**NCU03399 YAG7-like dimerisation domain-containing protein, Neurospora crassa [Q7RY12]**

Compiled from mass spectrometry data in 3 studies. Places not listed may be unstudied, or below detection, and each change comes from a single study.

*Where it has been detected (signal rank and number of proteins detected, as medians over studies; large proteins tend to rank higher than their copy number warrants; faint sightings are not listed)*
  mycelium; no. 610 of 3600 (1 study)
  conidia; no. 650 of 3600 (1 study)
  cultured cells; no. 790 of 3200 (2 studies, 670 to 900)